== Sodium bicarbonate cotransporter 3 (SLC4A7) in Homo sapiens [Q9Y6M7] (entries 1 to 243 of 731) ==

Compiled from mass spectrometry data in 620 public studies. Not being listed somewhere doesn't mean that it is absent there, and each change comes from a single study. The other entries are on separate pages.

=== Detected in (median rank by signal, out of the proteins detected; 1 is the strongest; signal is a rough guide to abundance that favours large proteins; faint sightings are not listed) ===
BT12 cells	rank 260 of 2400 (1 study)
H4 neuroglioma cells	rank 570 of 3500 (1 study)
vertebra bone marrow	rank 720 of 5400 (1 study)
JJN-3 cells	rank 1100 of 8400 (1 study)
PSN1 cells	rank 1200 of 8900 (1 study)
glioma stem cells	rank 1000 of 7000 (3 studies, 650 to 3300)
kidney tubular epithelial cells	rank 1300 of 9200 (1 study)
OVCAR-3 cells	rank 1400 of 8700 (2 studies, 1300 to 1600)
NALM-6 cells	rank 1400 of 8100 (1 study)
K029A cells	rank 1400 of 6600 (1 study)
glioblastoma stem cells	rank 930 of 2900 (2 studies, 490 to 1400)
pelvis bone marrow	rank 1300 of 5500 (1 study)
A549 cells (Homo sapiens with Simian adenovirus Y25 with Severe acute respiratory syndrome coronavirus 2)	rank 1400 of 6400 (1 study)
urothelial cells (Homo sapiens with BK polyomavirus)	rank 1600 of 7500 (1 study)
HLE-B3 cells	rank 1200 of 4600 (1 study)
astrocytes (Homo sapiens with Human immunodeficiency virus 1 with Severe acute respiratory syndrome coronavirus 2)	rank 1400 of 5600 (1 study)
urothelial cells	rank 1600 of 7500 (1 study)
patient-derived glioblastoma cells	rank 1200 of 4100 (1 study)
astrocytes (Homo sapiens with Severe acute respiratory syndrome coronavirus 2)	rank 1400 of 5600 (1 study)
glioblastoma cells	rank 1800 of 8700 (2 studies, 1300 to 2300)
MRC-5 cells (Homo sapiens with Simian adenovirus Y25 with Severe acute respiratory syndrome coronavirus 2)	rank 1500 of 5900 (1 study)
SUIT-2 cells	rank 890 of 2100 (1 study)
hepatocyte-like cells	rank 1100 of 3300 (1 study)
U251 cells	rank 1500 of 5400 (3 studies, 1400 to 2900)
bronchial epithelial cells	rank 1200 of 3600 (2 studies, 830 to 1600)
proximal tubular epithelial cells	rank 1600 of 6400 (1 study)
A549 cells (Homo sapiens with Human adenovirus C serotype 5)	rank 1500 of 5600 (1 study)
THP-1 macrophages (Homo sapiens with Vaccinia virus)	rank 1800 of 7200 (1 study)
BT-549 cells	rank 1800 of 7200 (2 studies, 1500 to 2000)
MRC-5 cells	rank 1600 of 5900 (1 study)
tumor pericytes	rank 1600 of 5600 (1 study)
NCI-H1975 cells	rank 1900 of 7900 (1 study)
BLM cells	rank 1900 of 7700 (1 study)
LN-18 cells	rank 1000 of 2300 (1 study)
giant cell tumor of bone cells	rank 1800 of 7000 (1 study)
Hs 578T cells	rank 1700 of 5800 (1 study)
HEK293T cells (Homo sapiens with Severe acute respiratory syndrome coronavirus 2)	rank 1600 of 5200 (1 study)
retina	rank 1400 of 4100 (2 studies)
Ramos cells	rank 1800 of 6700 (2 studies, 740 to 2900)
renal proximal tubular epithelial cells (Homo sapiens with BK polyomavirus)	rank 1900 of 7500 (1 study)
valve interstitial cells	rank 1900 of 7600 (1 study)
LM2 cells	rank 1900 of 7400 (1 study)
HBLAK cells	rank 1100 of 2400 (1 study)
DKFZ-BT40 cells	rank 1700 of 5600 (1 study)
bone marrow mesenchymal stromal cells	rank 1700 of 5800 (1 study)
Panc-1 cells	rank 1700 of 5900 (7 studies, 520 to 5100)
NCI-H1568 cells	rank 1900 of 7200 (1 study)
bronchial epithelial cells (Homo sapiens with Severe acute respiratory syndrome coronavirus 2)	rank 1700 of 5400 (1 study)
PC-3 and PC-3M cells	rank 1200 of 2600 (1 study)
renal proximal tubular epithelial cells	rank 2000 of 7500 (1 study)
PEO1 cells	rank 1800 of 6300 (1 study)
OV231 cells	rank 2000 of 7200 (1 study)
endothelial cells	rank 1500 of 4300 (1 study)
bronchial epithelial cells (Homo sapiens with Severe acute respiratory syndrome-related coronavirus)	rank 1700 of 5400 (1 study)
A673 cells	rank 1900 of 6300 (1 study)
ovarian clear cell carcinoma cells	rank 1800 of 6100 (1 study)
N/TERT-1 keratinocytes	rank 2000 of 6900 (1 study)
cancer-associated fibroblasts	rank 1900 of 6400 (1 study)
NB1 cells	rank 2200 of 8300 (2 studies, 1600 to 2800)
MEG-01 cells	rank 2100 of 7300 (2 studies, 1000 to 3100)
embryonic stem cells	rank 2000 of 6900 (5 studies, 1600 to 2600)
limbal epithelial stem cells	rank 1600 of 4100 (1 study)
ARPE-19 cells	rank 2200 of 8300 (1 study)
skull bone marrow	rank 1600 of 4300 (1 study)
keratinocytes	rank 1600 of 4000 (3 studies, 1400 to 2900)
vertebra	rank 1900 of 5700 (1 study)
HCCLM3 cells	rank 1900 of 5800 (1 study)
OKF6/TERT1 cells	rank 1600 of 4100 (1 study)
1BR3-hTERT cells	rank 2200 of 7400 (1 study)
THP-1 macrophages	rank 1800 of 4900 (7 studies, 510 to 3900)
H1299 cells	rank 2200 of 7500 (2 studies, 1600 to 2900)
fibroblasts (Homo sapiens with Human betaherpesvirus 5)	rank 2200 of 6900 (1 study)
RD cells	rank 2300 of 7700 (2 studies, 1500 to 3100)
cultured cancer cells	rank 2400 of 8300 (1 study)
BJ fibroblasts	rank 1300 of 2500 (1 study)
PC-3 cells	rank 2200 of 6900 (7 studies, 800 to 4000)
iPSC-derived astrocytes (Homo sapiens with JC polyomavirus)	rank 2300 of 7600 (1 study)
pancreatic cancer cells	rank 2100 of 6300 (3 studies, 2000 to 2400)
HT-29 cells	rank 2300 of 7100 (4 studies, 2000 to 2800)
OE33 cells	rank 1600 of 3700 (1 study)
RPE1 cells	rank 1800 of 4600 (3 studies, 1400 to 2700)
GSC456 glioblastoma stem cells	rank 2300 of 7000 (1 study)
astrocytes	rank 1900 of 4800 (2 studies, 1500 to 2300)
Ishikawa cells	rank 2100 of 5400 (2 studies, 1500 to 2700)
iPS cells	rank 1900 of 4300 (3 studies, 1100 to 1900)
lung tumor	rank 2000 of 5300 (2 studies, 1800 to 2300)
MD55A3 cells	rank 2500 of 7700 (1 study)
DKFZ-BT66 cells	rank 2200 of 5700 (1 study)
T-ALL cells	rank 1300 of 2100 (1 study)
SK-MEL-147 cells	rank 2600 of 8000 (1 study)
HBEC3-KT cells	rank 2000 of 4600 (1 study)
N/TERT keratinocytes	rank 2000 of 4700 (1 study)
trophectoderm-like cells	rank 2700 of 8600 (1 study)
HPAC cells	rank 2300 of 6100 (1 study)
umbilical vein endothelial cells	rank 2300 of 6500 (1 study)
OV81.2 cells	rank 2500 of 7200 (1 study)
KCNR cells	rank 2700 of 8700 (1 study)
HFF-1 cells	rank 2500 of 7200 (2 studies, 1600 to 3300)
foreskin fibroblasts	rank 2500 of 7200 (1 study)
myoblasts	rank 1700 of 3400 (1 study)
QH cells	rank 1800 of 3500 (1 study)
HT-1080 cells	rank 2100 of 5000 (5 studies, 1600 to 3400)
KM12 cells	rank 2200 of 5500 (2 studies, 1800 to 2600)
A549 cells	rank 2500 of 7100 (18 studies, middle half 2200 to 3200)
fibroblasts	rank 2500 of 7000 (4 studies, 1200 to 3900)
A-498 cells	rank 2600 of 7400 (1 study)
143B cells	rank 2000 of 4500 (1 study)
JSQ-3 cells	rank 1700 of 3300 (1 study)
myoblasts (Homo sapiens with Zika virus)	rank 1700 of 3300 (1 study)
bone marrow stromal stem cells	rank 1800 of 3700 (1 study)
MV4-11 cells	rank 2800 of 8400 (2 studies, 2100 to 3500)
iPSC-derived retinal pigment epithelium	rank 2600 of 7600 (1 study)
GAMG cells	rank 2500 of 7000 (2 studies, 2100 to 3000)
coronary artery smooth muscle cells	rank 1800 of 3600 (2 studies, 1400 to 2300)
osteoblasts	rank 2600 of 7100 (1 study)
Huh7 cells (Homo sapiens with SARS coronavirus)	rank 2500 of 6500 (1 study)
A549 cells (Homo sapiens with Severe acute respiratory syndrome coronavirus 2)	rank 2400 of 6000 (2 studies, 1900 to 3000)
T47D cells	rank 2300 of 5600 (5 studies, 1300 to 3900)
ChiPS4 cells	rank 1900 of 3900 (1 study)
MDA-MB-468 cells	rank 2600 of 6700 (3 studies, 2200 to 6300)
SNU-423 cells	rank 2600 of 6600 (1 study)
bone marrow mesenchymal stem cells	rank 2700 of 7100 (1 study)
C-28/I2 cells	rank 2000 of 3800 (1 study)
hTERT RPE-1 cells	rank 2700 of 7100 (3 studies, 2300 to 4000)
NBL-S cells	rank 2000 of 3900 (1 study)
iPSC-derived cardiomyocyte differentiation culture	rank 2100 of 4400 (1 study)
A375 cells	rank 2400 of 5800 (13 studies, middle half 1800 to 3100)
HAP1 cells	rank 2700 of 7100 (9 studies, middle half 2300 to 4100)
DLD-1 cells	rank 2900 of 7800 (4 studies, 1500 to 4100)
A549-ACE2 cells (Homo sapiens with Severe acute respiratory syndrome coronavirus 2)	rank 2500 of 6000 (2 studies, 2400 to 2700)
pancreatic duct-like organoids	rank 2000 of 3900 (1 study)
A549-ACE2 cells	rank 2600 of 6000 (2 studies, 2400 to 2800)
A549 cells (Homo sapiens with Influenza B virus)	rank 2400 of 5300 (1 study)
VM-Cub-1 cells	rank 1600 of 2400 (1 study)
cultured breast cell line	rank 2800 of 6900 (1 study)
MNT-1 cells	rank 2500 of 5800 (2 studies, 1900 to 3200)
BJ-5ta cells	rank 2700 of 6400 (1 study)
bladder cancer cell lines	rank 2300 of 4900 (1 study)
T2 cells	rank 2300 of 4700 (1 study)
midbrain organoids	rank 2700 of 6300 (1 study)
SF188 cells	rank 1800 of 2800 (1 study)
brainstem organoids	rank 1800 of 3000 (1 study)
A549-ACE2 cells (Homo sapiens with Severe acute respiratory syndrome-related coronavirus)	rank 2600 of 5700 (1 study)
HUVEC-CS cells	rank 2600 of 5900 (1 study)
induced pluripotent stem cells	rank 3000 of 7700 (15 studies, middle half 2200 to 3900)
MDA-MB-231 cells	rank 2600 of 5600 (11 studies, middle half 2200 to 3500)
myotubes	rank 1700 of 2500 (1 study)
iPSC-derived cardiac cells	rank 2800 of 6800 (1 study)
synovial fibroblasts	rank 2700 of 6000 (1 study)
skull	rank 2500 of 5100 (1 study)
iPSC-derived microglia	rank 2800 of 6500 (1 study)
hepatic stellate cells	rank 2800 of 6400 (1 study)
KGN cells	rank 2200 of 4100 (1 study)
A549 cells (Homo sapiens with Influenza A virus)	rank 3200 of 8600 (3 studies, 810 to 4500)
LNCaP cells	rank 2700 of 6300 (5 studies, 1700 to 3400)
mature monocyte-derived dendritic cells	rank 2100 of 3800 (1 study)
iPSC-derived cardiomyocytes	rank 3200 of 8600 (2 studies, 3000 to 3400)
U-87 MG cells	rank 3100 of 7900 (2 studies, 2900 to 3300)
LPS141 cells	rank 2800 of 6600 (1 study)
BT-20 cells	rank 3100 of 8100 (1 study)
VCaP cells	rank 2800 of 6300 (2 studies, 2600 to 2900)
dentate gyrus	rank 2400 of 4900 (1 study)
RS4;11 cells	rank 2700 of 5800 (1 study)
Huh7 cells (Homo sapiens with MERS coronavirus)	rank 2900 of 6900 (1 study)
osteosarcoma cells	rank 3000 of 7100 (1 study)
OECM-1 cells	rank 2900 of 6700 (1 study)
CuFi-5 cells	rank 2200 of 3700 (1 study)
iPSC-derived macrophages	rank 3000 of 7200 (2 studies, 2500 to 3500)
HPAF-II cells	rank 2500 of 4900 (1 study)
heart	rank 2100 of 3600 (2 studies, 1600 to 2700)
MIA PaCa-2 cells	rank 2900 of 6500 (6 studies, 2000 to 3500)
RKO cells	rank 3000 of 7000 (5 studies, 1700 to 3800)
TIG-3 cells	rank 2900 of 6700 (1 study)
iPSC-derived neuronal cells	rank 3200 of 7600 (1 study)
Expi293F cells	rank 2100 of 3400 (1 study)
diffuse intrinsic pontine glioma cells	rank 2200 of 3800 (1 study)
A375R cells	rank 2700 of 5600 (1 study)
Jurkat cells	rank 2900 of 6500 (11 studies, middle half 2400 to 3500)
HMy2.C1R cells	rank 3200 of 7700 (1 study)
placenta barrier model	rank 3100 of 7000 (1 study)
BeWo b30 cells	rank 2300 of 4000 (1 study)
NCI-H929 cells	rank 3400 of 8500 (1 study)
SEM cells	rank 3300 of 8100 (1 study)
skeletal muscle myotubes	rank 2200 of 3400 (2 studies, 2100 to 2200)
HMC3 cells	rank 3300 of 8100 (2 studies, 2700 to 4000)
fibroblasts (Homo sapiens with Murine respirovirus)	rank 3200 of 7300 (1 study)
Huh7 cells	rank 3300 of 7500 (8 studies, middle half 2900 to 4200)
SK-BR-3 cells	rank 2800 of 5600 (1 study)
THP-1 cells	rank 2600 of 4900 (4 studies, 1100 to 4100)
451Lu cells	rank 2400 of 4000 (1 study)
MelJuSo cells	rank 2700 of 5000 (2 studies, 1700 to 3700)
prostate cancer cells	rank 3500 of 8400 (2 studies, 2300 to 4700)
granulosa cells	rank 2600 of 4600 (1 study)
H4 cells	rank 2700 of 5100 (1 study)
U937 cells	rank 3200 of 6800 (2 studies, 2500 to 3900)
skeletal muscle fibers	rank 2200 of 3200 (1 study)
HFFF2 cells (Homo sapiens with Human betaherpesvirus 5)	rank 3200 of 6800 (1 study)
LP-1 cells	rank 3500 of 8100 (1 study)
D283 Med cells	rank 3800 of 9600 (1 study)
NCI-H2030 cells	rank 2900 of 5600 (2 studies, 2800 to 3100)
COR-L24 cells	rank 3600 of 8500 (1 study)
monocyte-derived mature dendritic cells	rank 2400 of 3900 (1 study)
HepG2 cells	rank 3400 of 7500 (8 studies, middle half 2500 to 4400)
CD8+ CAR-T cells	rank 3100 of 6400 (1 study)
SeAx cells	rank 2300 of 3500 (1 study)
Hep3B2.1-7 cells	rank 3200 of 6600 (1 study)
mesenchymal stem cells	rank 3100 of 6300 (3 studies, 2200 to 3400)
HCT116 cells	rank 3200 of 6700 (15 studies, middle half 2800 to 4000)
bone marrow mesenchymal progenitor cells	rank 2300 of 3500 (1 study)
SK-MEL-239 cells	rank 2700 of 4700 (1 study)
SK-OV-3 cells	rank 2800 of 4800 (1 study)
A431 cells	rank 3600 of 8000 (2 studies, 3000 to 4200)
cultured adipocytes	rank 3100 of 6000 (1 study)
CD4+ T cells	rank 3500 of 7700 (2 studies, 2900 to 4100)
KM12SM cells	rank 3300 of 6700 (1 study)
pelvis	rank 2900 of 5400 (1 study)
IMR-90 cells	rank 3500 of 7500 (1 study)
monocyte-derived macrophages	rank 3000 of 5800 (3 studies, 880 to 3200)
cancer cell lines	rank 3300 of 6900 (2 studies, 2100 to 4600)
GP2d cells	rank 3200 of 6200 (1 study)
embryoid bodies	rank 3400 of 7200 (1 study)
gastric cancer cell lines	rank 3500 of 7500 (1 study)
peripheral blood AML blasts	rank 3000 of 5500 (1 study)
NCI-H660 cells	rank 3900 of 9500 (1 study)
HCC1937 cells	rank 2600 of 4100 (1 study)
MCF10A cells	rank 3400 of 7200 (5 studies, 1400 to 4700)
SaOS-2 cells	rank 3400 of 7000 (1 study)
Huh7 cells (Homo sapiens with Severe acute respiratory syndrome coronavirus 2)	rank 3500 of 7600 (1 study)
dermal microvascular endothelial cells	rank 3300 of 6700 (2 studies, 3200 to 3500)
cerebral organoids	rank 3500 of 7200 (4 studies, 2500 to 4200)
RH36 cells	rank 2700 of 4300 (1 study)
HEK293T cells	rank 3300 of 6700 (20 studies, middle half 2500 to 4200)
OCI-Ly1 cells	rank 3700 of 7900 (1 study)
SCaBER cells	rank 3000 of 5400 (1 study)
UM-UC-3 cells	rank 2700 of 4100 (2 studies, 2200 to 3200)
HUVEC	rank 3600 of 7500 (4 studies, 1100 to 5800)
colorectal cancer organoids	rank 3300 of 6300 (2 studies, 2300 to 4300)
HEK293 Flp-In cells	rank 3900 of 8400 (1 study)
HepAD38 cells	rank 2800 of 4400 (1 study)
induced hepatocytes	rank 3200 of 5900 (1 study)
HSMM-C3 cells	rank 2700 of 4100 (1 study)
pluripotent stem cell-derived neurons	rank 2700 of 4100 (1 study)
meibomian gland carcinoma cells	rank 2600 of 3800 (1 study)